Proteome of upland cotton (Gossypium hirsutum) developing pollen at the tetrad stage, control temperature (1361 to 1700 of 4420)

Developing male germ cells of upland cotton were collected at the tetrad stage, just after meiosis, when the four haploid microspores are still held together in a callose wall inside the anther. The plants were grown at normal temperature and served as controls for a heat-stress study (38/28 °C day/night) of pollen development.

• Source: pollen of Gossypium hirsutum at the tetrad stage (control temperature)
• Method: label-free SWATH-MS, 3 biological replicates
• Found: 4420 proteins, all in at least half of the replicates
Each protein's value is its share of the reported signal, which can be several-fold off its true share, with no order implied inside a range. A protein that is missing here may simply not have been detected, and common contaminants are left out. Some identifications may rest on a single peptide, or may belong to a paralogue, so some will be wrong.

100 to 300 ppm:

| gene or accession | protein name |
| --- | --- |
| A0A1U8HR16 |  |
| A0A1U8HTI2 |  |
| A0A1U8IF92 |  |
| A0A1U8KD36 |  |
| A0A1U8L0L3 |  |
| A0A1U8L3R4 |  |
| A0A1U8LNL2 |  |
| A0A1U8LQM3 |  |
| A0A1U8LS48 |  |
| A0A1U8M1B7 |  |
| A0A1U8P7R5 |  |
| A0A1U8PSY3 |  |
| CAD5 | cinnamyl-alcohol dehydrogenase |
| LOC107886276 | 1-aminocyclopropane-1-carboxylate oxidase homolog 4 |
| LOC107886428 | Nuclear transport factor 2B isoform X1 |
| LOC107886728 | Ubiquitin thioesterase |
| LOC107886901 | Alanine--tRNA ligase |
| LOC107887413 | Aconitate hydratase |
| LOC107890945 | pyruvate decarboxylase |
| LOC107891594 | Uncharacterized protein |
| LOC107891656 | Lactoylglutathione lyase |
| LOC107892194 | Glucose-6-phosphate 1-dehydrogenase |
| LOC107895161 | Protein DNA-DAMAGE INDUCIBLE 1 |
| LOC107895982 | Proteasome subunit alpha type |
| LOC107896312 | Dihydrolipoamide acetyltransferase component of pyruvate dehydrogenase complex |
| LOC107897148 | Protein maph-9 |
| LOC107897716 | Red chlorophyll catabolite reductase, chloroplastic isoform X1 |
| LOC107898141 | ribose-5-phosphate isomerase |
| LOC107898587 | Peptidyl-prolyl cis-trans isomerase |
| LOC107898951 | Thioredoxin 1 |
| LOC107898976 | Uncharacterized protein At4g28440 |
| LOC107900525 | Sorting and assembly machinery component 50 homolog |
| LOC107900603 | aldehyde dehydrogenase (NAD(+)) |
| LOC107902026 | Ubiquitin fusion degradation protein 1 homolog isoform X1 |
| LOC107903514 | NAD(P)H dehydrogenase (quinone) |
| LOC107904328 | Dirigent protein |
| LOC107904388 | Beta-glucosidase BoGH3B |
| LOC107906722 | Outer envelope protein 80, chloroplastic |
| LOC107907130 | Glycylpeptide N-tetradecanoyltransferase |
| LOC107909466 | Proteasome subunit alpha type |
| LOC107910166 | COP9 signalosome complex subunit 4 |
| LOC107910246 | 14-3-3-like protein B |
| LOC107910298 | Localized to the inner membrane of the chloroplast-like |
| LOC107911359 | L-ascorbate oxidase homolog |
| LOC107912538 | peptidylprolyl isomerase |
| LOC107912651 | coproporphyrinogen oxidase |
| LOC107913198 | Zerumbone synthase |
| LOC107913835 | alanine transaminase |
| LOC107913902 | Golgin candidate 5-like |
| LOC107914801 | Methylcrotonoyl-CoA carboxylase subunit alpha, mitochondrial |
| LOC107916390 | Uncharacterized protein |
| LOC107917815 | NAD(P)H dehydrogenase (quinone) |
| LOC107919096 | Delta(3,5)-Delta(2,4)-dienoyl-CoA isomerase, peroxisomal |
| LOC107920237 | Ubiquitin carboxyl-terminal hydrolase |
| LOC107920340 | Sulfurtransferase |
| LOC107920684 | Thioredoxin F-type, chloroplastic |
| LOC107922015 | Alpha-glucan water dikinase, chloroplastic |
| LOC107922367 | Isoflavone reductase-like protein |
| LOC107922921 | Mavicyanin |
| LOC107923920 | Uncharacterized protein isoform X2 |
| LOC107924208 | Glycosyltransferase |
| LOC107924701 | Large ribosomal subunit protein uL11c |
| LOC107926072 | Altered inheritance of mitochondria protein 32-like |
| LOC107926193 | ABC transporter G family member 26 isoform X1 |
| LOC107926245 | valine--tRNA ligase |
| LOC107927224 | Large ribosomal subunit protein eL22 |
| LOC107927818 | Protein XAP5 CIRCADIAN TIMEKEEPER isoform X2 |
| LOC107928250 | Single-stranded DNA-binding protein WHY2, mitochondrial |
| LOC107929143 | Pre-mRNA-processing factor 19 |
| LOC107929341 | Heat shock 22 kDa protein, mitochondrial |
| LOC107929849 | WD repeat-containing protein VIP3 |
| LOC107931936 | Cytochrome b-c1 complex subunit 6 |
| LOC107933236 | Probable acyl-CoA dehydrogenase IBR3 isoform X1 |
| LOC107933484 | Conserved oligomeric Golgi complex subunit 7 |
| LOC107934016 | Glyoxylate/succinic semialdehyde reductase 1 |
| LOC107934354 | 50S ribosomal subunit assembly factor BipA |
| LOC107938153 | D-3-phosphoglycerate dehydrogenase |
| LOC107939765 | Probable ADP-ribosylation factor GTPase-activating protein AGD8 |
| LOC107939963 | Mitochondrial import inner membrane translocase subunit TIM44-2 |
| LOC107941271 | SNU114 homolog |
| LOC107941899 | Casein kinase II subunit alpha |
| LOC107942765 | Coiled-coil domain-containing protein 12 |
| LOC107943081 | phenylalanine--tRNA ligase |
| LOC107943502 | La-related protein 1C |
| LOC107943635 | Actin-like |
| LOC107943944 | transaldolase |
| LOC107944032 | Villin-3 |
| LOC107945027 | diaminopimelate decarboxylase |
| LOC107945263 | Tetraketide alpha-pyrone reductase 2 isoform X1 |
| LOC107946467 | phosphoenolpyruvate carboxylase |
| LOC107947067 | non-specific serine/threonine protein kinase |
| LOC107947320 | DnaJ homolog subfamily C member 17 |
| LOC107948544 | Fructose-bisphosphate aldolase |
| LOC107948549 | Alpha-mannosidase |
| LOC107949044 | mRNA-decapping enzyme-like protein isoform X2 |
| LOC107949601 | glutamate-1-semialdehyde 2,1-aminomutase |
| LOC107949718 | Vignain |
| LOC107949751 | phosphopyruvate hydratase |
| LOC107950509 | Chaperone protein dnaJ GFA2, mitochondrial |
| LOC107953648 | Uncharacterized protein LOC107913167 |
| LOC107953728 | Glutathione peroxidase |
| LOC107953969 | Glutathione S-transferase DHAR3, chloroplastic |
| LOC107957231 | T-complex protein 1 subunit epsilon |
| LOC107957314 | NLR family CARD domain-containing protein 3 isoform X1 |
| LOC107959328 | Selenoprotein O |
| LOC107962718 | Phosphotransferase |
| rps19 | Small ribosomal subunit protein uS19c |

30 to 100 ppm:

| id | description |
| --- | --- |
| A0A1U8I4U3 |  |
| A0A1U8ITB1 |  |
| A0A1U8JDF8 |  |
| A0A1U8JHB6 |  |
| A0A1U8JNZ1 |  |
| A0A1U8JQY1 |  |
| A0A1U8JZH3 |  |
| A0A1U8JZT1 |  |
| A0A1U8K8P7 |  |
| A0A1U8KD24 |  |
| A0A1U8KL46 |  |
| A0A1U8KVP1 |  |
| A0A1U8KWC8 |  |
| A0A1U8KYM4 |  |
| A0A1U8KZD2 |  |
| A0A1U8LK63 |  |
| A0A1U8LTS8 |  |
| A0A1U8M2R7 |  |
| A0A1U8M832 |  |
| A0A1U8MJ84 |  |
| A0A1U8MLN3 |  |
| A0A1U8NBQ5 |  |
| A0A1U8NFI0 |  |
| A0A1U8NLG7 |  |
| A0A1U8NUS7 |  |
| A0A1U8P622 |  |
| A0A1U8PHD8 |  |
| AOC3 | allene-oxide cyclase |
| atpB | ATP synthase subunit beta, chloroplastic |
| BCP1 | Blue copper protein |
| E7CQZ7 | MFP |
| EPSPS | 3-phosphoshikimate 1-carboxyvinyltransferase |
| LOC107885955 | Calcium-transporting ATPase 1, endoplasmic reticulum-type |
| LOC107886182 | Ribonuclease |
| LOC107886527 | Eukaryotic translation initiation factor 4B2 |
| LOC107887329 | Reticulon-like protein |
| LOC107888311 | 40S ribosomal protein S27 |
| LOC107888517 | DNA repair RAD52-like protein 2, chloroplastic isoform X1 |
| LOC107888854 | Uridine kinase |
| LOC107888887 | Ureidoglycolate hydrolase |
| LOC107888918 | shikimate dehydrogenase (NADP(+)) |
| LOC107889230 | DnaJ protein homolog |
| LOC107889333 | G-rich sequence factor 1 isoform X2 |
| LOC107889483 | Fatty acyl-CoA reductase |
| LOC107889708 | Arginine biosynthesis bifunctional protein ArgJ, chloroplastic |
| LOC107890499 | Methylenetetrahydrofolate reductase |
| LOC107890826 | Cysteine and histidine-rich domain-containing protein RAR1 |
| LOC107890951 | LOW QUALITY PROTEIN: bifunctional monothiol glutaredoxin-S16, chloroplastic |
| LOC107891002 | glutathione transferase |
| LOC107891005 | Uncharacterized protein isoform X1 |
| LOC107891492 | Isovaleryl-CoA dehydrogenase, mitochondrial |
| LOC107891599 | Superoxide dismutase [Cu-Zn] |
| LOC107891745 | KH domain-containing protein At4g18375 isoform X2 |
| LOC107892005 | UDP-arabinopyranose mutase |
| LOC107892032 | Cleavage stimulating factor 64 |
| LOC107892035 | 40S ribosomal protein S7 |
| LOC107893400 | ATP-dependent zinc metalloprotease FTSH 4, mitochondrial |
| LOC107894797 | Probable aldo-keto reductase 1 |
| LOC107895022 | Tubulin-folding cofactor B |
| LOC107895045 | Large ribosomal subunit protein uL6c |
| LOC107895267 | Probable bifunctional methylthioribulose-1-phosphate dehydratase/enolase-phosphatase E1 isoform X1 |
| LOC107896333 | Sorting nexin 1 |
| LOC107896412 | Eukaryotic translation initiation factor 3 subunit L |
| LOC107897183 | Malonate--CoA ligase |
| LOC107897202 | Pyridoxal 5'-phosphate synthase-like subunit PDX1.2 |
| LOC107897376 | Probable mitochondrial saccharopine dehydrogenase-like oxidoreductase At5g39410 |
| LOC107898300 | Elongation factor Ts, mitochondrial |
| LOC107898817 | 60S ribosomal protein L4 |
| LOC107898885 | Transcription elongation factor SPT4 homolog |
| LOC107898901 | N-acyl-aliphatic-L-amino acid amidohydrolase |
| LOC107899254 | Protein ABHD11 |
| LOC107899500 | Glycosyltransferase |
| LOC107899701 | Rubisco LSMT substrate-binding domain-containing protein |
| LOC107900472 | Heat shock protein 70 |
| LOC107901141 | 60S ribosomal protein L31-like |
| LOC107901637 | Probable sarcosine oxidase |
| LOC107901766 | 2-C-methyl-D-erythritol 4-phosphate cytidylyltransferase |
| LOC107904999 | Prolyl-tRNA synthetase associated domain-containing protein 1 |
| LOC107905017 | Delta-aminolevulinic acid dehydratase |
| LOC107905303 | Phenylalanine ammonia-lyase |
| LOC107905398 | Pathogenesis-related thaumatin-like protein 3.5 |
| LOC107905415 | Outer envelope pore protein 24A, chloroplastic |
| LOC107905681 | Fumarylacetoacetase |
| LOC107905747 | UPF0047 protein YjbQ |
| LOC107906123 | 60S ribosomal protein L28-1 |
| LOC107906174 | E3 UFM1-protein ligase 1 homolog isoform X1 |
| LOC107906763 | Uncharacterized protein |
| LOC107907036 | 17.6 kDa class II heat shock protein |
| LOC107907437 | Serine-threonine kinase receptor-associated protein |
| LOC107908477 | Glutathione reductase |
| LOC107909194 | Uncharacterized protein At2g34160 |
| LOC107909304 | Protein STABILIZED1 |
| LOC107909460 | 26S proteasome regulatory subunit RPN10 |
| LOC107909556 | Vacuolar-sorting protein BRO1 |
| LOC107910667 | C-factor |
| LOC107911579 | Cysteine synthase |
| LOC107912119 | Small ribosomal subunit protein uS5 |
| LOC107912459 | Aspartic proteinase NANA, chloroplast |
| LOC107913035 | Thioredoxin H-type |
| LOC107913141 | DNA-binding protein DDB_G0278111 isoform X1 |
| LOC107913581 | Glutathione synthetase |
| LOC107914012 | Mitochondrial phosphate carrier protein 3, mitochondrial |
| LOC107914081 | 50S ribosomal protein L13 |
| LOC107914151 | 3-isopropylmalate dehydrogenase |
| LOC107914190 | glutathione transferase |
| LOC107914343 | Calcium-transporting ATPase |
| LOC107914927 | Acyl-[acyl-carrier-protein] desaturase |
| LOC107915691 | cAMP-regulated phosphoprotein 21 isoform X1 |
| LOC107916660 | pyridoxal kinase |
| LOC107916832 | PSME3-interacting protein |
| LOC107917789 | Eukaryotic translation initiation factor 4B2 |
| LOC107919019 | 3-deoxy-8-phosphooctulonate synthase |
| LOC107920151 | Alpha-xylosidase 1 |
| LOC107920377 | 14-3-3-like protein |
| LOC107920379 | DNA damage-inducible protein 1-like |
| LOC107920789 | DNA replication licensing factor MCM4 |
| LOC107921287 | inorganic diphosphatase |
| LOC107921978 | glycerophosphodiester phosphodiesterase |
| LOC107922027 | Ribosomal RNA small subunit methyltransferase G-like |
| LOC107922262 | Dynamin-related protein 1C |
| LOC107922297 | Cell division protein FtsZ homolog 1, chloroplastic |
| LOC107922481 | Stomatin-like protein 2, mitochondrial |
| LOC107922521 | Ribonuclease P protein subunit p25-like protein isoform X1 |
| LOC107922651 | DNA-directed RNA polymerases I and III subunit RPAC1 |
| LOC107922729 | riboflavin kinase |
| LOC107923008 | Germin-like protein |
| LOC107923817 | Actin-interacting protein 1-2 |
| LOC107923925 | Pentatricopeptide repeat-containing protein At3g49240, mitochondrial |
| LOC107924040 | Thiosulfate sulfurtransferase 18 isoform X2 |
| LOC107924256 | Bromodomain-containing protein 4 |
| LOC107924349 | Peptidyl-prolyl cis-trans isomerase |
| LOC107924423 | Isocitrate dehydrogenase [NAD] regulatory subunit 1, mitochondrial |
| LOC107924650 | DNA replication licensing factor MCM7 |
| LOC107925917 | Probable eukaryotic translation initiation factor 5-1 |
| LOC107926183 | Subtilisin-like protease SBT5.4 isoform X1 |
| LOC107926532 | Glucose-6-phosphate 1-dehydrogenase |
| LOC107926587 | Agmatine deiminase isoform X1 |
| LOC107927132 | Mitochondrial dicarboxylate/tricarboxylate transporter DTC |
| LOC107927148 | Malonyl CoA-acyl carrier protein transacylase |
| LOC107927409 | Agglutinin domain-containing protein |
| LOC107927521 | Peptidyl-prolyl cis-trans isomerase |
| LOC107927760 | DUF7081 domain-containing protein |
| LOC107928919 | Vacuolar-sorting receptor 3 isoform X2 |
| LOC107928988 | Cyanate hydratase |
| LOC107929129 | U4/U6 small nuclear ribonucleoprotein PRP4-like protein |
| LOC107929254 | Protein AGENET DOMAIN (AGD)-CONTAINING P1 |
| LOC107929398 | GTP-binding protein YPTM2 |
| LOC107929946 | Vacuolar protein sorting-associated protein 2 homolog 1 |
| LOC107930299 | Tropinone reductase-like 3 |
| LOC107931602 | Cytochrome b-c1 complex subunit 8 |
| LOC107932285 | WD repeat-containing protein VIP3 |
| LOC107932304 | Coiled-coil domain-containing protein 124 |
| LOC107932797 | DNA-directed RNA polymerases II and IV subunit 5A |
| LOC107932892 | Probable aspartyl aminopeptidase |
| LOC107933373 | Cleavage and polyadenylation specificity factor subunit 6 |
| LOC107933485 | Luc7-like protein 3 isoform X1 |
| LOC107933506 | Plant intracellular Ras-group-related LRR protein 9 |
| LOC107933571 | Syntaxin-22 |
| LOC107934311 | AT-hook motif nuclear-localized protein |
| LOC107935332 | Delta-1-pyrroline-5-carboxylate synthase |
| LOC107936241 | Malate dehydrogenase |
| LOC107936478 | Signal recognition particle 9 kDa protein |
| LOC107937367 | Phospholipase D |
| LOC107937498 | Nucleolar protein 10 |
| LOC107938483 | 50S ribosomal protein L7/L12 |
| LOC107938613 | PH and SEC7 domain-containing protein isoform X2 |
| LOC107939288 | 50S ribosomal protein L7/L12 |
| LOC107939818 | Calnexin homolog |
| LOC107940022 | Protein CDI |
| LOC107940419 | 5-methyltetrahydropteroyltriglutamate--homocysteine S-methyltransferase |
| LOC107940645 | inorganic diphosphatase |
| LOC107941127 | DNA repair RAD52-like protein 2, chloroplastic |
| LOC107941169 | Coatomer subunit epsilon |
| LOC107941263 | UDP-glucuronate decarboxylase |
| LOC107941895 | Cathepsin B-like protease 3 isoform X2 |
| LOC107942082 | L-lactate dehydrogenase |
| LOC107942461 | Uncharacterized protein At2g34160-like |
| LOC107943984 | acid phosphatase |
| LOC107945884 | Uncharacterized protein |
| LOC107946410 | Cytochrome P450 704B1 |
| LOC107947063 | monodehydroascorbate reductase (NADH) |
| LOC107947100 | 6-phosphogluconate dehydrogenase, decarboxylating |
| LOC107947250 | glutamate synthase (NADH) |
| LOC107948577 | NADH dehydrogenase [ubiquinone] 1 alpha subcomplex assembly factor 3 |
| LOC107948643 | Thioredoxin |
| LOC107948717 | UBP1-associated protein 2C |
| LOC107949052 | Succinate dehydrogenase subunit 6, mitochondrial |
| LOC107949083 | Translocon-associated protein subunit alpha |
| LOC107949107 | Small nuclear ribonucleoprotein Sm D1 |
| LOC107950511 | Malate dehydrogenase |
| LOC107951474 | Thioredoxin H1 |
| LOC107951699 | GLABRA2 expression modulator |
| LOC107951869 | Serine-threonine kinase receptor-associated protein |
| LOC107953541 | LOW QUALITY PROTEIN: FKBP12-interacting protein of 37 kDa |
| LOC107953552 | Protein-L-isoaspartate O-methyltransferase |
| LOC107953680 | Translation initiation factor IF-3 |
| LOC107953877 | NADH dehydrogenase [ubiquinone] iron-sulfur protein 7, mitochondrial |
| LOC107954190 | ABC transporter G family member 31 isoform X1 |
| LOC107954570 | transketolase |
| LOC107954580 | Proteasome subunit beta |
| LOC107954787 | HMG-Y-related protein A |
| LOC107954798 | 4-hydroxy-tetrahydrodipicolinate reductase |
| LOC107954863 | 60S ribosomal protein L27 |
| LOC107955371 | Acyl-coenzyme A thioesterase 9, mitochondrial |
| LOC107957083 | dihydroxy-acid dehydratase |
| LOC107957248 | RNA helicase |
| LOC107957379 | Probable acetyltransferase NATA1-like |
| LOC107957456 | 60S ribosomal protein L10 |
| LOC107957621 | Large proline-rich protein BAG6 isoform X1 |
| LOC107957864 | Large ribosomal subunit protein mL53 |
| LOC107957991 | ADP-ribosylation factor GTPase-activating protein AGD7 |
| LOC107958403 | RNA helicase |
| LOC107958454 | Factor of DNA methylation 1 |
| LOC107958786 | 12-oxophytodienoate reductase 3 |
| LOC107958851 | Omega-amidase, chloroplastic |
| LOC107958883 | Uncharacterized protein isoform X1 |
| LOC107959632 | DEAD-box ATP-dependent RNA helicase 53, mitochondrial |
| LOC107959817 | Protein CLP1 homolog |
| LOC107959854 | Universal stress protein A-like protein |
| LOC107959985 | Fructose-bisphosphate aldolase |
| LOC107960131 | Gamma-soluble NSF attachment protein |
| LOC107960300 | Polyadenylate-binding protein-interacting protein 3 isoform X1 |
| LOC107961795 | 3-oxoacyl-[acyl-carrier-protein] synthase I, chloroplastic |
| LOC107961834 | Small ribosomal subunit protein uS2 |
| LOC107962579 | Purple acid phosphatase |
| LOC107962708 | Profilin |
| LOC107962806 | Acyl-[acyl-carrier-protein] hydrolase |
| LTP8 | Non-specific lipid-transfer protein |
| MPK6 | Mitogen-activated protein kinase |
| PPI | Peptidyl-prolyl cis-trans isomerase |
| Q7XAS4 | Transaldolase |
| Rac3 | ROP4 |
| TUA8 | Tubulin alpha chain |